Drosophila melanogaster Dystroglycan 1 (Dg) [A0A0C4DHF6]

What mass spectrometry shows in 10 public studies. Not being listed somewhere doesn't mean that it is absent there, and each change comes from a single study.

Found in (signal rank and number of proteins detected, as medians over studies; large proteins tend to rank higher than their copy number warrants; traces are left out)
- prepupa | no. 1600 of 6900 (1 study)
- S2R+ cells | no. 1400 of 4200 (1 study)
- head | no. 1800 of 5300 (3 studies, 1800 to 2800)
- testis | no. 2000 of 5700 (1 study)
- larva | no. 1900 of 5100 (2 studies, 1700 to 2200)
- flight muscle | no. 1300 of 2200 (1 study)
- whole body | no. 2700 of 4900 (2 studies, 2100 to 3300)

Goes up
- fat body of third instar Drosophila melanogaster larvae; POLγ exonuclease-deficient mtDNA mutator vs tamas wild-type control: 2.4× (n=4)

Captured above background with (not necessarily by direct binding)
- streptavidin pull-downs of biotinylated proteins from flies with pan-neuronal expression of TurboID-Rab2; active TurboID-Rab2 Q65L vs inactive TurboID-Rab2 S20N: 2.7× (n=4)